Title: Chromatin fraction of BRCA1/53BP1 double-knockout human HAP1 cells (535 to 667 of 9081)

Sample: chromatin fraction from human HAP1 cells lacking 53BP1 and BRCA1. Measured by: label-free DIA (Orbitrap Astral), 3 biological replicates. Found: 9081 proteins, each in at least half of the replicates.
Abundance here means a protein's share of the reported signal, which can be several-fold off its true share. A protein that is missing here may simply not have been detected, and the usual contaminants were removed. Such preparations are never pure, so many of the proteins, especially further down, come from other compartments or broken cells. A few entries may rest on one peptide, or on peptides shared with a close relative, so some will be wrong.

{"symbol": "ADAR", "name": "Double-stranded RNA-specific adenosine deaminase", "share (ppm)": 270, "annotated_in": "cytoplasm and nucleus"}
{"symbol": "ALDH5A1", "name": "Succinate-semialdehyde dehydrogenase, mitochondrial", "share (ppm)": 270, "annotated_in": "mitochondrion"}
{"symbol": "LMAN2", "name": "Vesicular integral-membrane protein VIP36", "share (ppm)": 270, "annotated_in": "endoplasmic reticulum and Golgi"}
{"symbol": "TMEM97", "name": "Sigma intracellular receptor 2", "share (ppm)": 260, "annotated_in": "rough endoplasmic reticulum membrane and nucleus"}
{"symbol": "LAMP1", "name": "Lysosome-associated membrane glycoprotein 1", "share (ppm)": 260, "annotated_in": "lysosome and endosome membrane"}
{"symbol": "NUDT21", "name": "Cleavage and polyadenylation specificity factor subunit 5", "share (ppm)": 260, "annotated_in": "nucleus and cytoplasm"}
{"symbol": "ATP5PD", "name": "ATP synthase peripheral stalk subunit d, mitochondrial", "share (ppm)": 260, "annotated_in": "mitochondrion"}
{"symbol": "TIMM50", "name": "Mitochondrial import inner membrane translocase subunit TIM50", "share (ppm)": 260, "annotated_in": "mitochondrion and nucleus"}
{"symbol": "EIF2S1", "name": "Eukaryotic translation initiation factor 2 subunit 1", "share (ppm)": 260, "annotated_in": "cytoplasm and stress granule"}
{"symbol": "FDPS", "name": "Farnesyl pyrophosphate synthase", "share (ppm)": 260, "annotated_in": "cytoplasm"}
{"symbol": "GANAB", "name": "Neutral alpha-glucosidase AB", "share (ppm)": 260, "annotated_in": "endoplasmic reticulum and Golgi"}
{"symbol": "POLDIP3", "name": "Polymerase delta-interacting protein 3", "share (ppm)": 260, "annotated_in": "nucleus and cytoplasm"}
{"symbol": "CLINT1", "name": "Clathrin interactor 1", "share (ppm)": 260, "annotated_in": "cytoplasm and perinuclear region"}
{"symbol": "OLA1", "name": "Obg-like ATPase 1", "share (ppm)": 260, "annotated_in": "cytoplasm and nucleus"}
{"symbol": "LONP1", "name": "Lon protease homolog, mitochondrial", "share (ppm)": 260, "annotated_in": "mitochondrion"}
{"symbol": "MYL12B/MYL12A", "name": "Myosin regulatory light chain 12B", "share (ppm)": 260, "annotated_in": ""}
{"symbol": "LUC7L2/LUC7L", "name": "Putative RNA-binding protein Luc7-like 2", "share (ppm)": 260, "annotated_in": "nucleus and nucleoplasm"}
{"symbol": "DDX42", "name": "ATP-dependent RNA helicase DDX42", "share (ppm)": 260, "annotated_in": "cytoplasm and nucleus"}
{"symbol": "API5", "name": "Apoptosis inhibitor 5", "share (ppm)": 260, "annotated_in": "nucleus and cytoplasm"}
{"symbol": "RPS13", "name": "Small ribosomal subunit protein uS15", "share (ppm)": 260, "annotated_in": "cytoplasm and nucleus"}
{"symbol": "PRKDC", "name": "DNA-dependent protein kinase catalytic subunit", "share (ppm)": 260, "annotated_in": "nucleus and nucleolus"}
{"symbol": "POLR2E", "name": "DNA-directed RNA polymerases I, II, and III subunit RPABC1", "share (ppm)": 260, "annotated_in": "nucleus and nucleolus"}
{"symbol": "PSMB3", "name": "Proteasome subunit beta type-3", "share (ppm)": 260, "annotated_in": "cytoplasm and nucleus"}
{"symbol": "TOP1", "name": "DNA topoisomerase 1", "share (ppm)": 260, "annotated_in": "nucleus and nucleolus"}
{"symbol": "ARF4", "name": "ADP-ribosylation factor 4", "share (ppm)": 260, "annotated_in": "Golgi and membrane"}
{"symbol": "SURF4", "name": "Surfeit locus protein 4", "share (ppm)": 260, "annotated_in": "endoplasmic reticulum and Golgi"}
{"symbol": "THRAP3", "name": "Thyroid hormone receptor-associated protein 3", "share (ppm)": 260, "annotated_in": "nucleus and nucleoplasm"}
{"symbol": "PRKCSH", "name": "Glucosidase 2 subunit beta", "share (ppm)": 260, "annotated_in": "endoplasmic reticulum"}
{"symbol": "PSMD6", "name": "26S proteasome non-ATPase regulatory subunit 6", "share (ppm)": 260, "annotated_in": ""}
{"symbol": "SYNE2", "name": "Nesprin-2", "share (ppm)": 260, "annotated_in": "nucleus and sarcoplasmic reticulum membrane"}
{"symbol": "MTHFD2", "name": "Bifunctional methylenetetrahydrofolate dehydrogenase/cyclohydrolase, mitochondrial", "share (ppm)": 260, "annotated_in": "mitochondrion"}
{"symbol": "MIF", "name": "Macrophage migration inhibitory factor", "share (ppm)": 260, "annotated_in": "secreted and cytoplasm"}
{"symbol": "PSMA4", "name": "Proteasome subunit alpha type-4", "share (ppm)": 250, "annotated_in": "cytoplasm and nucleus"}
{"symbol": "EIF3L", "name": "Eukaryotic translation initiation factor 3 subunit L", "share (ppm)": 250, "annotated_in": "cytoplasm"}
{"symbol": "SLC29A1", "name": "Equilibrative nucleoside transporter 1", "share (ppm)": 250, "annotated_in": "basolateral cell membrane and apical cell membrane"}
{"symbol": "ME2", "name": "NAD-dependent malic enzyme, mitochondrial", "share (ppm)": 250, "annotated_in": "mitochondrion"}
{"symbol": "SSR1", "name": "Translocon-associated protein subunit alpha", "share (ppm)": 250, "annotated_in": "endoplasmic reticulum"}
{"symbol": "RAB14", "name": "Ras-related protein Rab-14", "share (ppm)": 250, "annotated_in": "recycling endosome and early endosome membrane"}
{"symbol": "RPS18", "name": "Small ribosomal subunit protein uS13", "share (ppm)": 250, "annotated_in": "cytoplasm"}
{"symbol": "TMTC3", "name": "Protein O-mannosyl-transferase TMTC3", "share (ppm)": 250, "annotated_in": "membrane and endoplasmic reticulum"}
{"symbol": "AP2A1/AP2A2", "name": "AP-2 complex subunit alpha-1", "share (ppm)": 250, "annotated_in": "cell membrane and membrane"}
{"symbol": "DEK", "name": "Protein DEK", "share (ppm)": 250, "annotated_in": "nucleus"}
{"symbol": "CSNK2A1/CSNK2A3", "name": "Casein kinase II subunit alpha", "share (ppm)": 250, "annotated_in": "nucleus"}
{"symbol": "PRPF40A", "name": "Pre-mRNA-processing factor 40 homolog A", "share (ppm)": 250, "annotated_in": "nucleus"}
{"symbol": "HNRNPUL1", "name": "Heterogeneous nuclear ribonucleoprotein U-like protein 1", "share (ppm)": 250, "annotated_in": "nucleus"}
{"symbol": "RPRD1B", "name": "Regulation of nuclear pre-mRNA domain-containing protein 1B", "share (ppm)": 250, "annotated_in": "nucleus"}
{"symbol": "MOGS", "name": "Mannosyl-oligosaccharide glucosidase", "share (ppm)": 250, "annotated_in": "endoplasmic reticulum"}
{"symbol": "UBE2D3/UBE2D2", "name": "Ubiquitin-conjugating enzyme E2 D3", "share (ppm)": 250, "annotated_in": "cell membrane and endosome membrane"}
{"symbol": "NUP214", "name": "Nuclear pore complex protein Nup214", "share (ppm)": 250, "annotated_in": "nucleus and nuclear pore complex"}
{"symbol": "HSD17B12", "name": "Very-long-chain 3-oxoacyl-CoA reductase", "share (ppm)": 240, "annotated_in": "endoplasmic reticulum"}
{"symbol": "COX5A", "name": "Cytochrome c oxidase subunit 5A, mitochondrial", "share (ppm)": 240, "annotated_in": "mitochondrion"}
{"symbol": "HSPH1", "name": "Heat shock protein 105 kDa", "share (ppm)": 240, "annotated_in": "cytoplasm"}
{"symbol": "GALK1", "name": "Galactokinase", "share (ppm)": 240, "annotated_in": ""}
{"symbol": "SRP9", "name": "Signal recognition particle 9 kDa protein", "share (ppm)": 240, "annotated_in": "cytoplasm"}
{"symbol": "TMED2", "name": "Transmembrane emp24 domain-containing protein 2", "share (ppm)": 240, "annotated_in": "cytoplasmic vesicle membrane and cytoplasmic vesicle"}
{"symbol": "HNRNPH2", "name": "Heterogeneous nuclear ribonucleoprotein H2", "share (ppm)": 240, "annotated_in": "nucleus and nucleoplasm"}
{"symbol": "HSPA6/HSPA1A/HSPA1B/…", "name": "Heat shock 70 kDa protein 6", "share (ppm)": 240, "annotated_in": ""}
{"symbol": "GRPEL1", "name": "GrpE protein homolog 1, mitochondrial", "share (ppm)": 240, "annotated_in": "mitochondrion"}
{"symbol": "RPS4X", "name": "Small ribosomal subunit protein eS4, X isoform", "share (ppm)": 240, "annotated_in": "cytoplasm and nucleus"}
{"symbol": "DKC1", "name": "H/ACA ribonucleoprotein complex subunit DKC1", "share (ppm)": 240, "annotated_in": "nucleus and nucleolus"}
{"symbol": "TXNDC5", "name": "Thioredoxin domain-containing protein 5", "share (ppm)": 240, "annotated_in": "endoplasmic reticulum"}
{"symbol": "ANXA2/ANXA2P2", "name": "Annexin A2", "share (ppm)": 240, "annotated_in": "secreted and extracellular space"}
{"symbol": "AK2", "name": "Adenylate kinase 2, mitochondrial", "share (ppm)": 240, "annotated_in": "mitochondrion"}
{"symbol": "BRD2", "name": "Bromodomain-containing protein 2", "share (ppm)": 240, "annotated_in": "nucleus and chromosome"}
{"symbol": "PYCR1", "name": "Pyrroline-5-carboxylate reductase 1, mitochondrial", "share (ppm)": 240, "annotated_in": "mitochondrion"}
{"symbol": "PPP1CC", "name": "Serine/threonine-protein phosphatase PP1-gamma catalytic subunit", "share (ppm)": 240, "annotated_in": "cytoplasm and nucleus"}
{"symbol": "PSMB4", "name": "Proteasome subunit beta type-4", "share (ppm)": 240, "annotated_in": "cytoplasm and nucleus"}
{"symbol": "FAU", "name": "Ubiquitin-like FUBI-ribosomal protein eS30 fusion protein", "share (ppm)": 240, "annotated_in": "cytoplasm and nucleus"}
{"symbol": "MYEF2", "name": "Myelin expression factor 2", "share (ppm)": 240, "annotated_in": "nucleus"}
{"symbol": "CCDC86", "name": "Coiled-coil domain-containing protein 86", "share (ppm)": 240, "annotated_in": "nucleus and chromosome"}
{"symbol": "FKBP3", "name": "Peptidyl-prolyl cis-trans isomerase FKBP3", "share (ppm)": 230, "annotated_in": "nucleus"}
{"symbol": "EIF3A", "name": "Eukaryotic translation initiation factor 3 subunit A", "share (ppm)": 230, "annotated_in": "cytoplasm"}
{"symbol": "RTN4", "name": "Reticulon-4", "share (ppm)": 230, "annotated_in": "endoplasmic reticulum and cell membrane"}
{"symbol": "GLUD1", "name": "Glutamate dehydrogenase 1, mitochondrial", "share (ppm)": 230, "annotated_in": "mitochondrion and endoplasmic reticulum"}
{"symbol": "EIF2S3/EIF2S3B", "name": "Eukaryotic translation initiation factor 2 subunit 3", "share (ppm)": 230, "annotated_in": "cytoplasm and cytosol"}
{"symbol": "NUP133", "name": "Nuclear pore complex protein Nup133", "share (ppm)": 230, "annotated_in": "nucleus and nuclear pore complex"}
{"symbol": "RBM5", "name": "RNA-binding protein 5", "share (ppm)": 230, "annotated_in": "nucleus"}
{"symbol": "SEPTIN2", "name": "Septin-2", "share (ppm)": 230, "annotated_in": "cytoplasm and cytoskeleton"}
{"symbol": "IK", "name": "Protein Red", "share (ppm)": 230, "annotated_in": "nucleus and nucleoplasm"}
{"symbol": "CTNND1", "name": "Catenin delta-1", "share (ppm)": 230, "annotated_in": "cell junction and adherens junction"}
{"symbol": "NOP2", "name": "28S rRNA (cytosine(4447)-C(5))-methyltransferase", "share (ppm)": 230, "annotated_in": "nucleus and nucleolus"}
{"symbol": "DDX39A", "name": "ATP-dependent RNA helicase DDX39A", "share (ppm)": 230, "annotated_in": "nucleus and cytoplasm"}
{"symbol": "RPL34", "name": "Large ribosomal subunit protein eL34", "share (ppm)": 230, "annotated_in": "cytoplasm and cytosol"}
{"symbol": "HM13", "name": "Signal peptide peptidase", "share (ppm)": 230, "annotated_in": "endoplasmic reticulum and membrane"}
{"symbol": "RRP9", "name": "U3 small nucleolar RNA-interacting protein 2", "share (ppm)": 230, "annotated_in": "nucleus and nucleolus"}
{"symbol": "NDUFS3", "name": "NADH dehydrogenase [ubiquinone] iron-sulfur protein 3, mitochondrial", "share (ppm)": 230, "annotated_in": "mitochondrion"}
{"symbol": "POR", "name": "NADPH--cytochrome P450 reductase", "share (ppm)": 230, "annotated_in": "endoplasmic reticulum"}
{"symbol": "VAPB", "name": "Vesicle-associated membrane protein-associated protein B/C", "share (ppm)": 230, "annotated_in": "endoplasmic reticulum"}
{"symbol": "SLC39A14", "name": "Metal cation symporter ZIP14", "share (ppm)": 230, "annotated_in": "cell membrane and apical cell membrane"}
{"symbol": "SUCLG1", "name": "Succinate--CoA ligase [ADP/GDP-forming] subunit alpha, mitochondrial", "share (ppm)": 220, "annotated_in": "mitochondrion"}
{"symbol": "PSMD11", "name": "26S proteasome non-ATPase regulatory subunit 11", "share (ppm)": 220, "annotated_in": "nucleus and cytoplasm"}
{"symbol": "EIF3C/EIF3CL", "name": "Eukaryotic translation initiation factor 3 subunit C", "share (ppm)": 220, "annotated_in": "cytoplasm"}
{"symbol": "POLDIP2", "name": "Polymerase delta-interacting protein 2", "share (ppm)": 220, "annotated_in": "mitochondrion and nucleus"}
{"symbol": "CCAR2", "name": "Cell cycle and apoptosis regulator protein 2", "share (ppm)": 220, "annotated_in": "nucleus and cytoplasm"}
{"symbol": "RPSA/RPSA2", "name": "Small ribosomal subunit protein uS2", "share (ppm)": 220, "annotated_in": "cell membrane and cytoplasm"}
{"symbol": "ITM2A", "name": "Integral membrane protein 2A", "share (ppm)": 220, "annotated_in": "membrane"}
{"symbol": "NDUFS7", "name": "NADH dehydrogenase [ubiquinone] iron-sulfur protein 7, mitochondrial", "share (ppm)": 220, "annotated_in": "mitochondrion"}
{"symbol": "IMP4", "name": "U3 small nucleolar ribonucleoprotein protein IMP4", "share (ppm)": 220, "annotated_in": "nucleus and nucleolus"}
{"symbol": "ANTXR1", "name": "Anthrax toxin receptor 1", "share (ppm)": 220, "annotated_in": "cell membrane and cell projection"}
{"symbol": "SCRIB", "name": "Protein scribble homolog", "share (ppm)": 220, "annotated_in": "cell membrane and cell junction"}
{"symbol": "PRPS1/PRPS2", "name": "Ribose-phosphate pyrophosphokinase 1", "share (ppm)": 220, "annotated_in": ""}
{"symbol": "ANP32B", "name": "Acidic leucine-rich nuclear phosphoprotein 32 family member B", "share (ppm)": 220, "annotated_in": "nucleus and cytoplasm"}
{"symbol": "NASP", "name": "Nuclear autoantigenic sperm protein", "share (ppm)": 220, "annotated_in": "cytoplasm and nucleus"}
{"symbol": "LMNB2", "name": "Lamin-B2", "share (ppm)": 220, "annotated_in": "nucleus"}
{"symbol": "CD2BP2", "name": "CD2 antigen cytoplasmic tail-binding protein 2", "share (ppm)": 220, "annotated_in": "cytoplasm and nucleus"}
{"symbol": "POLR2A", "name": "DNA-directed RNA polymerase II subunit RPB1", "share (ppm)": 220, "annotated_in": "nucleus and cytoplasm"}
{"symbol": "RPS19", "name": "Small ribosomal subunit protein eS19", "share (ppm)": 220, "annotated_in": "cytoplasm and nucleus"}
{"symbol": "SNX11", "name": "Sorting nexin-11", "share (ppm)": 220, "annotated_in": "cell membrane and endosome"}
{"symbol": "UBAP2L", "name": "Ubiquitin-associated protein 2-like", "share (ppm)": 220, "annotated_in": "nucleus and chromosome"}
{"symbol": "CAND1", "name": "Cullin-associated NEDD8-dissociated protein 1", "share (ppm)": 210, "annotated_in": "cytoplasm and nucleus"}
{"symbol": "NDUFA13", "name": "NADH dehydrogenase [ubiquinone] 1 alpha subcomplex subunit 13", "share (ppm)": 210, "annotated_in": "mitochondrion and nucleus"}
{"symbol": "NDUFA10", "name": "NADH dehydrogenase [ubiquinone] 1 alpha subcomplex subunit 10, mitochondrial", "share (ppm)": 210, "annotated_in": "mitochondrion"}
{"symbol": "GOLGB1", "name": "Golgin subfamily B member 1", "share (ppm)": 210, "annotated_in": "Golgi"}
{"symbol": "RPS5", "name": "Small ribosomal subunit protein uS7", "share (ppm)": 210, "annotated_in": "cytoplasm and nucleus"}
{"symbol": "PSME3", "name": "Proteasome activator complex subunit 3", "share (ppm)": 210, "annotated_in": "nucleus and cytoplasm"}
{"symbol": "CLPX", "name": "ATP-dependent clpX-like chaperone, mitochondrial", "share (ppm)": 210, "annotated_in": "mitochondrion"}
{"symbol": "PPP2CB/PPP2CA", "name": "Serine/threonine-protein phosphatase 2A catalytic subunit beta isoform", "share (ppm)": 210, "annotated_in": "cytoplasm and nucleus"}
{"symbol": "STRAP", "name": "Serine-threonine kinase receptor-associated protein", "share (ppm)": 210, "annotated_in": "cytoplasm and nucleus"}
{"symbol": "KARS1", "name": "Lysine--tRNA ligase", "share (ppm)": 210, "annotated_in": "cytoplasm and cytosol"}
{"symbol": "DNAJA2", "name": "DnaJ homolog subfamily A member 2", "share (ppm)": 210, "annotated_in": "membrane"}
{"symbol": "LMNB1", "name": "Lamin-B1", "share (ppm)": 210, "annotated_in": "nucleus"}
{"symbol": "SOD1", "name": "Superoxide dismutase [Cu-Zn]", "share (ppm)": 210, "annotated_in": "cytoplasm and nucleus"}
{"symbol": "RPS3A", "name": "Small ribosomal subunit protein eS1", "share (ppm)": 210, "annotated_in": "cytoplasm and nucleus"}
{"symbol": "OXCT1", "name": "Succinyl-CoA:3-ketoacid coenzyme A transferase 1, mitochondrial", "share (ppm)": 210, "annotated_in": "mitochondrion"}
{"symbol": "LBR", "name": "Delta(14)-sterol reductase LBR", "share (ppm)": 210, "annotated_in": "nucleus and endoplasmic reticulum"}
{"symbol": "PSMC1/PSMC5/PSMC4", "name": "26S proteasome regulatory subunit 4", "share (ppm)": 210, "annotated_in": "cytoplasm and nucleus"}
{"symbol": "SRRT", "name": "Serrate RNA effector molecule homolog", "share (ppm)": 210, "annotated_in": "nucleus and nucleoplasm"}
{"symbol": "H2BC26", "name": "Histone H2B type 3-B", "share (ppm)": 210, "annotated_in": "nucleus and chromosome"}
{"symbol": "NCLN", "name": "BOS complex subunit NCLN", "share (ppm)": 210, "annotated_in": "endoplasmic reticulum"}
{"symbol": "TCERG1", "name": "Transcription elongation regulator 1", "share (ppm)": 210, "annotated_in": "nucleus"}
{"symbol": "SLC25A12", "name": "Electrogenic aspartate/glutamate antiporter SLC25A12, mitochondrial", "share (ppm)": 210, "annotated_in": "mitochondrion"}
{"symbol": "CDC5L", "name": "Cell division cycle 5-like protein", "share (ppm)": 210, "annotated_in": "nucleus and cytoplasm"}
{"symbol": "ZC3H11A", "name": "Zinc finger CCCH domain-containing protein 11A", "share (ppm)": 210, "annotated_in": "nucleus"}